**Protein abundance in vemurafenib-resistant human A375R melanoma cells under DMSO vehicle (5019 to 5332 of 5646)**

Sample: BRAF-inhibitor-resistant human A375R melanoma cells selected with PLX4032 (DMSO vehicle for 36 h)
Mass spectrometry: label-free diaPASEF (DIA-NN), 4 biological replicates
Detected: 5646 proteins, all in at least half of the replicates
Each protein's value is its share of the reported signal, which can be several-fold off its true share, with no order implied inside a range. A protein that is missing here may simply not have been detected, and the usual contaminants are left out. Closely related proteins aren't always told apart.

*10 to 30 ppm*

| gene | protein id | description |
| --- | --- | --- |
| ABHD16A | O95870 | Phosphatidylserine lipase ABHD16A |
| ABI2 | Q9NYB9 | Abl interactor 2 |
| ACAD10 | Q6JQN1 | Acyl-CoA dehydrogenase family member 10 |
| ACSS1 | Q9NUB1 | Acetyl-coenzyme A synthetase 2-like, mitochondrial |
| ADAM15 | Q13444 | Disintegrin and metalloproteinase domain-containing protein 15 |
| ADD2 | P35612 | Beta-adducin |
| ADGRG1 | Q9Y653 | Adhesion G-protein coupled receptor G1 |
| AEBP2 | Q6ZN18 | Zinc finger protein AEBP2 |
| AFAP1L2 | Q8N4X5 | Actin filament-associated protein 1-like 2 |
| AFTPH | Q6ULP2 | Aftiphilin |
| AHNAK2 | Q8IVF2 | Protein AHNAK2 |
| AIRIM | Q9NX04 | AFG2-interacting ribosome maturation factor |
| AKAP10 | O43572 | A-kinase anchor protein 10, mitochondrial |
| AKAP13 | Q12802 | A-kinase anchor protein 13 |
| ALDH5A1 | P51649 | Succinate-semialdehyde dehydrogenase, mitochondrial |
| ALG13 | Q9NP73 | UDP-N-acetylglucosamine transferase subunit ALG13 |
| ALKBH8 | Q96BT7 | tRNA (carboxymethyluridine(34)-5-O)-methyltransferase ALKBH8 |
| AMOTL2 | Q9Y2J4 | Angiomotin-like protein 2 |
| ANGEL2 | Q5VTE6 | Protein angel homolog 2 |
| ANKRD40 | Q6AI12 | Ankyrin repeat domain-containing protein 40 |
| ANKS1A | Q92625 | Ankyrin repeat and SAM domain-containing protein 1A |
| ANO6 | Q4KMQ2 | Anoctamin-6 |
| AP4B1 | Q9Y6B7 | AP-4 complex subunit beta-1 |
| APTX | Q7Z2E3 | Aprataxin |
| ARHGAP35 | Q9NRY4 | Rho GTPase-activating protein 35 |
| ARL14EP | Q8N8R7 | ARL14 effector protein |
| ARL15 | Q9NXU5 | ADP-ribosylation factor-like protein 15 |
| ARPIN | Q7Z6K5 | Arpin |
| ASMTL | O95671 | Probable bifunctional dTTP/UTP pyrophosphatase/methyltransferase protein |
| ATAD5 | Q96QE3 | ATPase family AAA domain-containing protein 5 |
| ATF2 | E9PBF9 | Cyclic AMP-dependent transcription factor ATF-2 |
| ATF7 | P17544 | Cyclic AMP-dependent transcription factor ATF-7 |
| ATP9A | O75110 | Probable phospholipid-transporting ATPase IIA |
| AVEN | Q9NQS1 | Cell death regulator Aven |
| BCL9L | Q86UU0 | B-cell CLL/lymphoma 9-like protein |
| BICRA | Q9NZM4 | BRD4-interacting chromatin-remodeling complex-associated protein |
| BORCS6 | Q96GS4 | BLOC-1-related complex subunit 6 |
| BRD9 | Q9H8M2 | Bromodomain-containing protein 9 |
| BUB1B | O60566 | Mitotic checkpoint serine/threonine-protein kinase BUB1 beta |
| C1GALT1C1 | Q96EU7 | C1GALT1-specific chaperone 1 |
| C1orf198 | Q9H425 | Uncharacterized protein C1orf198 |
| C1orf50 | Q9BV19 | Uncharacterized protein C1orf50 |
| C2CD5 | Q86YS7 | C2 domain-containing protein 5 |
| C3orf38 | Q5JPI3 | Uncharacterized protein C3orf38 |
| C7orf25 | Q9BPX7 | UPF0415 protein C7orf25 |
| CAPN5 | O15484 | Calpain-5 |
| CASC3 | O15234 | Protein CASC3 |
| CASP2 | P42575 | Caspase-2 |
| CCDC117 | Q8IWD4 | Coiled-coil domain-containing protein 117 |
| CDC20 | Q12834 | Cell division cycle protein 20 homolog |
| CDC42EP1 | Q00587 | Cdc42 effector protein 1 |
| CEP44 | Q9C0F1 | Centrosomal protein of 44 kDa |
| CHCHD5 | Q9BSY4 | Coiled-coil-helix-coiled-coil-helix domain-containing protein 5 |
| CHD7 | Q9P2D1 | Chromodomain-helicase-DNA-binding protein 7 |
| CIZ1 | Q9ULV3 | Cip1-interacting zinc finger protein |
| CLCN3 | P51790 | H(+)/Cl(-) exchange transporter 3 |
| COA1 | Q9GZY4 | Cytochrome c oxidase assembly factor 1 homolog |
| COL6A1 | P12109 | Collagen alpha-1(VI) chain |
| COQ6 | Q9Y2Z9 | Ubiquinone biosynthesis monooxygenase COQ6, mitochondrial |
| CSNK1G3 | Q9Y6M4 | Casein kinase I isoform gamma-3 |
| DCAF16 | Q9NXF7 | DDB1- and CUL4-associated factor 16 |
| DCAF6 | Q58WW2 | DDB1- and CUL4-associated factor 6 |
| DCAKD | Q8WVC6 | Dephospho-CoA kinase domain-containing protein |
| DDR2 | Q16832 | Discoidin domain-containing receptor 2 |
| DECR2 | Q9NUI1 | Peroxisomal 2,4-dienoyl-CoA reductase [(3E)-enoyl-CoA-producing] |
| DENND4B | O75064 | DENN domain-containing protein 4B |
| DESI1 | Q6ICB0 | Desumoylating isopeptidase 1 |
| DFFB | O76075 | DNA fragmentation factor subunit beta |
| DIAPH2 | O60879 | Protein diaphanous homolog 2 |
| DICER1 | Q9UPY3 | Endoribonuclease Dicer |
| DIPK2A | Q8NDZ4 | Divergent protein kinase domain 2A |
| DNAJC16 | Q9Y2G8 | DnaJ homolog subfamily C member 16 |
| DOLPP1 | Q86YN1 | Dolichyldiphosphatase 1 |
| DTNBP1 | Q96EV8 | Dysbindin |
| E2F6 | O75461 | Transcription factor E2F6 |
| ELMO2 | Q96JJ3 | Engulfment and cell motility protein 2 |
| EPC2 | Q52LR7 | Enhancer of polycomb homolog 2 |
| EPHB4 | P54760 | Ephrin type-B receptor 4 |
| EPN2 | O95208 | Epsin-2 |
| ERO1B | Q86YB8 | ERO1-like protein beta |
| EXD2 | Q9NVH0 | Exonuclease 3'-5' domain-containing protein 2 |
| EXOC6B | Q9Y2D4 | Exocyst complex component 6B |
| FAM169A | Q9Y6X4 | Soluble lamin-associated protein of 75 kDa |
| FANCL | Q9NW38 | E3 ubiquitin-protein ligase FANCL |
| FAS | P25445 | Tumor necrosis factor receptor superfamily member 6 |
| FBRS | J3KNZ9 | Fibrosin |
| FBXO38 | Q6PIJ6 | F-box only protein 38 |
| FEM1B | Q9UK73 | Protein fem-1 homolog B |
| FKRP | Q9H9S5 | Ribitol 5-phosphate transferase FKRP |
| FOXK2 | Q01167 | Forkhead box protein K2 |
| GABPB1 | Q06547 | GA-binding protein subunit beta-1 |
| GAN | Q9H2C0 | Gigaxonin |
| GATB | O75879 | Glutamyl-tRNA(Gln) amidotransferase subunit B, mitochondrial |
| GCAT | O75600 | 2-amino-3-ketobutyrate coenzyme A ligase, mitochondrial |
| GDAP2 | Q9NXN4 | Ganglioside-induced differentiation-associated protein 2 |
| GGA2 | Q9UJY4 | ADP-ribosylation factor-binding protein GGA2 |
| GGPS1 | O95749 | Geranylgeranyl pyrophosphate synthase |
| GLCE | O94923 | D-glucuronyl C5-epimerase |
| GMEB2 | Q9UKD1 | Glucocorticoid modulatory element-binding protein 2 |
| GPCPD1 | Q9NPB8 | Glycerophosphocholine phosphodiesterase GPCPD1 |
| GTPBP6 | O43824 | Putative GTP-binding protein 6 |
| HASPIN | Q8TF76 | Serine/threonine-protein kinase haspin |
| HDAC7 | H0YH91 | Histone deacetylase 7 |
| HDDC3 | Q8N4P3 | Guanosine-3',5'-bis(diphosphate) 3'-pyrophosphohydrolase MESH1 |
| HDGFL3 | Q9Y3E1 | Hepatoma-derived growth factor-related protein 3 |
| HEATR5A | Q86XA9 | HEAT repeat-containing protein 5A |
| HERPUD1 | Q15011 | Homocysteine-responsive endoplasmic reticulum-resident ubiquitin-like domain member 1 protein |
| HIRA | P54198 | Protein HIRA |
| HOMER1 | Q86YM7 | Homer protein homolog 1 |
| HPS5 | Q9UPZ3 | BLOC-2 complex member HPS5 |
| HS2ST1 | Q7LGA3 | Heparan sulfate 2-O-sulfotransferase 1 |
| HUS1 | O60921 | Checkpoint protein HUS1 |
| IFT20 | Q8IY31 | Intraflagellar transport protein 20 homolog |
| INO80E | Q8NBZ0 | INO80 complex subunit E |
| INPP5B | P32019 | Type II inositol 1,4,5-trisphosphate 5-phosphatase |
| IPO13 | O94829 | Importin-13 |
| IQCB1 | Q15051 | IQ calmodulin-binding motif-containing protein 1 |
| ISYNA1 | Q9NPH2 | Inositol-3-phosphate synthase 1 |
| ITGB4 | P16144 | Integrin beta-4 |
| JUP | P14923 | Junction plakoglobin |
| KAT2A | Q92830 | Histone acetyltransferase KAT2A |
| KDM3A | Q9Y4C1 | Lysine-specific demethylase 3A |
| KDM6A | O15550 | Lysine-specific demethylase 6A |
| KLF5 | Q13887 | Krueppel-like factor 5 |
| KLHL11 | Q9NVR0 | Kelch-like protein 11 |
| KMT2D | O14686 | Histone-lysine N-methyltransferase 2D |
| L3MBTL2 | Q969R5 | Lethal(3)malignant brain tumor-like protein 2 |
| LAMTOR5 | O43504 | Ragulator complex protein LAMTOR5 |
| LIMD1 | Q9UGP4 | LIM domain-containing protein 1 |
| LIN54 | Q6MZP7 | Protein lin-54 homolog |
| LIN9 | Q5TKA1 | Protein lin-9 homolog |
| LIX1L | Q8IVB5 | LIX1-like protein |
| LPIN1 | Q14693 | Phosphatidate phosphatase LPIN1 |
| MACO1 | Q8N5G2 | Macoilin |
| MAN1A2 | O60476 | Mannosyl-oligosaccharide 1,2-alpha-mannosidase IB |
| MAP3K20 | Q9NYL2 | Mitogen-activated protein kinase kinase kinase 20 |
| MAPK8 | P45983 | Mitogen-activated protein kinase 8 |
| MARF1 | Q9Y4F3 | Meiosis regulator and mRNA stability factor 1 |
| MASTL | Q96GX5 | Serine/threonine-protein kinase greatwall |
| MED6 | O75586 | Mediator of RNA polymerase II transcription subunit 6 |
| MELK | Q14680 | Maternal embryonic leucine zipper kinase |
| METTL5 | Q9NRN9 | rRNA N(6)-adenosine-methyltransferase METTL5 |
| MICAL1 | Q8TDZ2 | [F-actin]-monooxygenase MICAL1 |
| MID1 | O15344 | E3 ubiquitin-protein ligase Midline-1 |
| MIGA1 | Q8NAN2 | Mitoguardin 1 |
| MIOS | Q9NXC5 | GATOR2 complex protein MIOS |
| MMS22L | Q6ZRQ5 | Protein MMS22-like |
| MPZL1 | O95297 | Myelin protein zero-like protein 1 |
| MSANTD2 | Q6P1R3 | Myb/SANT-like DNA-binding domain-containing protein 2 |
| MSL1 | Q68DK7 | Male-specific lethal 1 homolog |
| MSL2 | Q9HCI7 | E3 ubiquitin-protein ligase MSL2 |
| MTM1 | Q13496 | Myotubularin |
| MYCBP2 | O75592 | E3 ubiquitin-protein ligase MYCBP2 |
| NAGA | P17050 | Alpha-N-acetylgalactosaminidase |
| NAGLU | P54802 | Alpha-N-acetylglucosaminidase |
| NAXD | Q8IW45 | ATP-dependent (S)-NAD(P)H-hydrate dehydratase |
| NCOA7 | Q8NI08 | Nuclear receptor coactivator 7 |
| NECTIN3 | Q9NQS3 | Nectin-3 |
| NEK9 | Q8TD19 | Serine/threonine-protein kinase Nek9 |
| NF2 | P35240 | Merlin |
| NFAT5 | O94916 | Nuclear factor of activated T-cells 5 |
| NFATC2 | Q13469 | Nuclear factor of activated T-cells, cytoplasmic 2 |
| NFRKB | Q6P4R8 | Nuclear factor related to kappa-B-binding protein |
| NID1 | P14543 | Nidogen-1 |
| NIPBL | A0A590UJS4 | Nipped-B protein |
| NLGN4X/NLGN4Y/NLGN2 | Q8N0W4 | Neuroligin-4, X-linked |
| NLRX1 | Q86UT6 | NLR family member X1 |
| NME4 | O00746 | Nucleoside diphosphate kinase, mitochondrial |
| NRP1 | O14786 | Neuropilin-1 |
| NUDT12 | Q9BQG2 | NAD-capped RNA hydrolase NUDT12 |
| NUP210 | Q8TEM1 | Nuclear pore membrane glycoprotein 210 |
| OSGEPL1 | Q9H4B0 | tRNA N6-adenosine threonylcarbamoyltransferase, mitochondrial |
| PAGR1 | Q9BTK6 | PAXIP1-associated glutamate-rich protein 1 |
| PANK2 | Q9BZ23 | Pantothenate kinase 2, mitochondrial |
| PARP14 | Q460N5 | Protein mono-ADP-ribosyltransferase PARP14 |
| PARP2 | Q9UGN5 | Poly [ADP-ribose] polymerase 2 |
| PAXIP1 | Q6ZW49 | PAX-interacting protein 1 |
| PBX1 | P40424 | Pre-B-cell leukemia transcription factor 1 |
| PCGF2 | P35227 | Polycomb group RING finger protein 2 |
| PCMTD2 | Q9NV79 | Protein-L-isoaspartate O-methyltransferase domain-containing protein 2 |
| PDSS1 | Q5T2R2 | All trans-polyprenyl-diphosphate synthase PDSS1 |
| PEX1 | O43933 | Peroxisomal ATPase PEX1 |
| PEX6 | Q13608 | Peroxisomal ATPase PEX6 |
| PGPEP1 | Q9NXJ5 | Pyroglutamyl-peptidase 1 |
| PGS1 | Q32NB8 | CDP-diacylglycerol--glycerol-3-phosphate 3-phosphatidyltransferase, mitochondrial |
| PHF21A | Q96BD5 | PHD finger protein 21A |
| PHKA1 | P46020 | Phosphorylase b kinase regulatory subunit alpha, skeletal muscle isoform |
| PHKB | Q93100 | Phosphorylase b kinase regulatory subunit beta |
| PHRF1 | Q9P1Y6 | PHD and RING finger domain-containing protein 1 |
| PI4KA | P42356 | Phosphatidylinositol 4-kinase alpha |
| PIEZO1 | Q92508 | Piezo-type mechanosensitive ion channel component 1 |
| PIP4K2A | P48426 | Phosphatidylinositol 5-phosphate 4-kinase type-2 alpha |
| PISD | Q9UG56 | Phosphatidylserine decarboxylase proenzyme, mitochondrial |
| PKP3 | Q9Y446 | Plakophilin-3 |
| POLE4 | Q9NR33 | DNA polymerase epsilon subunit 4 |
| POLL | Q5JQP7 | DNA polymerase lambda |
| PPHLN1 | Q8NEY8 | Periphilin-1 |
| PPP2R5A | Q15172 | Serine/threonine-protein phosphatase 2A 56 kDa regulatory subunit alpha isoform |
| PPTC7 | Q8NI37 | Protein phosphatase PTC7 homolog |
| PRKRIP1 | Q9H875 | PRKR-interacting protein 1 |
| PRMT9 | Q6P2P2 | Protein arginine N-methyltransferase 9 |
| PTPN9 | P43378 | Tyrosine-protein phosphatase non-receptor type 9 |
| PTPRF | P10586 | Receptor-type tyrosine-protein phosphatase F |
| PTPRG | P23470 | Receptor-type tyrosine-protein phosphatase gamma |
| PXK | Q7Z7A4 | PX domain-containing protein kinase-like protein |
| PYROXD1 | Q8WU10 | Pyridine nucleotide-disulfide oxidoreductase domain-containing protein 1 |
| RAB43 | Q86YS6 | Ras-related protein Rab-43 |
| RAD1 | O60671 | Cell cycle checkpoint protein RAD1 |
| RAD54L2 | Q9Y4B4 | Helicase ARIP4 |
| RALBP1 | Q15311 | RalA-binding protein 1 |
| RALGPS2 | Q86X27 | Ras-specific guanine nucleotide-releasing factor RalGPS2 |
| RARS2 | A0A8I5KP51 | Probable arginine--tRNA ligase, mitochondrial |
| RAVER2 | Q9HCJ3 | Ribonucleoprotein PTB-binding 2 |
| RBM15B | Q8NDT2 | Putative RNA-binding protein 15B |
| RBM45 | Q8IUH3 | RNA-binding protein 45 |
| RBM47 | A0AV96 | RNA-binding protein 47 |
| RECQL4 | O94761 | ATP-dependent DNA helicase Q4 |
| RHPN2 | Q8IUC4 | Rhophilin-2 |
| RIC8B | Q9NVN3 | Chaperone Ric-8B |
| RICTOR | Q6R327 | Rapamycin-insensitive companion of mTOR |
| RMDN2 | Q96LZ7 | Regulator of microtubule dynamics protein 2 |
| RMI1 | Q9H9A7 | RecQ-mediated genome instability protein 1 |
| RNASEH1 | O60930 | Ribonuclease H1 |
| RNASET2 | O00584 | Ribonuclease T2 |
| RSAD1 | Q9HA92 | Radical S-adenosyl methionine domain-containing protein 1, mitochondrial |
| RTN4IP1 | Q8WWV3 | NAD(P)H oxidoreductase RTN4IP1, mitochondrial |
| RXRB | P28702 | Retinoic acid receptor RXR-beta |
| SAGE1 | Q9NXZ1 | Sarcoma antigen 1 |
| SCAF1 | Q9H7N4 | Splicing factor, arginine/serine-rich 19 |
| SDSL | Q96GA7 | Serine dehydratase-like |
| SELENOS | Q9BQE4 | Selenoprotein S |
| SLC23A2 | Q9UGH3 | Solute carrier family 23 member 2 |
| SLC25A25 | Q6KCM7 | Mitochondrial adenyl nucleotide antiporter SLC25A25 |
| SLC25A26 | Q70HW3 | Mitochondrial S-adenosylmethionine carrier protein |
| SLC25A40 | Q8TBP6 | Mitochondrial glutathione transporter SLC25A40 |
| SLFN11 | Q7Z7L1 | Schlafen family member 11 |
| SMG5 | Q9UPR3 | Nonsense-mediated mRNA decay factor SMG5 |
| SMG6 | Q86US8 | Telomerase-binding protein EST1A |
| SMG7 | Q92540 | Nonsense-mediated mRNA decay factor SMG7 |
| SNAPC4 | Q5SXM2 | snRNA-activating protein complex subunit 4 |
| SNCA | P37840 | Alpha-synuclein |
| SNX24 | Q9Y343 | Sorting nexin-24 |
| SNX7 | Q9UNH6 | Sorting nexin-7 |
| SOS1 | Q07889 | Son of sevenless homolog 1 |
| SPPL2A | Q8TCT8 | Signal peptide peptidase-like 2A |
| SSH1 | Q8WYL5 | Protein phosphatase Slingshot homolog 1 |
| STARD3 | Q14849 | StAR-related lipid transfer protein 3 |
| STING1 | Q86WV6 | Stimulator of interferon genes protein |
| STK11IP | Q8N1F8 | Serine/threonine-protein kinase 11-interacting protein |
| SUFU | Q9UMX1 | Suppressor of fused homolog |
| SUPT20H | Q8NEM7 | Transcription factor SPT20 homolog |
| SUPT4H1 | P63272 | Transcription elongation factor SPT4 |
| SVIP | Q8NHG7 | Small VCP/p97-interacting protein |
| SYNE1 | Q8NF91 | Nesprin-1 |
| TAF1B | Q53T94 | TATA box-binding protein-associated factor RNA polymerase I subunit B |
| TAF8 | Q7Z7C8 | Transcription initiation factor TFIID subunit 8 |
| TANC1 | Q9C0D5 | Protein TANC1 |
| TCF25 | Q9BQ70 | Ribosome quality control complex subunit TCF25 |
| TDRD3 | Q9H7E2 | Tudor domain-containing protein 3 |
| TFAP2B | Q92481 | Transcription factor AP-2-beta |
| TFAP4 | Q01664 | Transcription factor AP-4 |
| TFPT | P0C1Z6 | TCF3 fusion partner |
| THTPA | Q9BU02 | Thiamine-triphosphatase |
| TIAM1 | Q13009 | Rho guanine nucleotide exchange factor TIAM1 |
| TIMM10B | Q9Y5J6 | Mitochondrial import inner membrane translocase subunit Tim10 B |
| TIMM17A | Q99595 | Mitochondrial import inner membrane translocase subunit Tim17-A |
| TMEM120A | Q9BXJ8 | Transmembrane protein 120A |
| TMEM126B | Q8IUX1 | Complex I assembly factor TMEM126B, mitochondrial |
| TMEM259 | Q4ZIN3 | Membralin |
| TMEM59 | Q9BXS4 | Transmembrane protein 59 |
| TMPPE | Q6ZT21 | Transmembrane protein with metallophosphoesterase domain |
| TNFAIP2 | Q03169 | Tumor necrosis factor alpha-induced protein 2 |
| TRIO | O75962 | Triple functional domain protein |
| TRMT13 | Q9NUP7 | tRNA:m(4)X modification enzyme TRM13 homolog |
| TRMT61B | Q9BVS5 | tRNA (adenine(58)-N(1))-methyltransferase, mitochondrial |
| TRPS1 | Q9UHF7 | Zinc finger transcription factor Trps1 |
| TRUB2 | O95900 | Pseudouridylate synthase TRUB2, mitochondrial |
| TSC1 | Q92574 | Hamartin |
| TSC22D1 | Q15714 | TSC22 domain family protein 1 |
| TTC38 | Q5R3I4 | Tetratricopeptide repeat protein 38 |
| TTF2 | Q9UNY4 | Transcription termination factor 2 |
| TWNK | Q96RR1 | Twinkle mtDNA helicase |
| TXNIP | Q9H3M7 | Thioredoxin-interacting protein |
| TYSND1 | Q2T9J0 | Peroxisomal leader peptide-processing protease |
| UBE2J2 | Q8N2K1 | Ubiquitin-conjugating enzyme E2 J2 |
| UGGT2 | Q9NYU1 | UDP-glucose:glycoprotein glucosyltransferase 2 |
| UGT8 | Q16880 | 2-hydroxyacylsphingosine 1-beta-galactosyltransferase |
| UNK | Q9C0B0 | RING finger protein unkempt homolog |
| USP38 | Q8NB14 | Ubiquitin carboxyl-terminal hydrolase 38 |
| VAMP4 | O75379 | Vesicle-associated membrane protein 4 |
| VAT1L | Q9HCJ6 | Synaptic vesicle membrane protein VAT-1 homolog-like |
| VEZT | Q9HBM0 | Vezatin |
| VPS37A | Q8NEZ2 | Vacuolar protein sorting-associated protein 37A |
| WDR45 | Q9Y484 | WD repeat domain phosphoinositide-interacting protein 4 |
| WDR45B | Q5MNZ6 | WD repeat domain phosphoinositide-interacting protein 3 |
| WDR47 | O94967 | WD repeat-containing protein 47 |
| WDR62 | O43379 | WD repeat-containing protein 62 |
| WDR91 | A4D1P6 | WD repeat-containing protein 91 |
| WIPF1 | O43516 | WAS/WASL-interacting protein family member 1 |
| WRAP73 | Q9P2S5 | WD repeat-containing protein WRAP73 |
| YJU2B | P13994 | Probable splicing factor YJU2B |
| ZBTB10 | Q96DT7 | Zinc finger and BTB domain-containing protein 10 |
| ZBTB7A | O95365 | Zinc finger and BTB domain-containing protein 7A |
| ZDHHC5 | Q9C0B5 | Palmitoyltransferase ZDHHC5 |
| ZER1 | Q7Z7L7 | Protein zer-1 homolog |
| ZKSCAN1 | P17029 | Zinc finger protein with KRAB and SCAN domains 1 |
| ZNF106 | Q9H2Y7 | Zinc finger protein 106 |
| ZNF277 | Q9NRM2 | Zinc finger protein 277 |
| ZNF280C | Q8ND82 | Zinc finger protein 280C |
| ZNF318 | Q5VUA4 | Zinc finger protein 318 |
| ZNF462 | Q96JM2 | Zinc finger protein 462 |
| ZNF512B | Q96KM6 | Zinc finger protein 512B |
| ZNF592 | Q92610 | Zinc finger protein 592 |
| ZNFX1 | Q9P2E3 | NFX1-type zinc finger-containing protein 1 |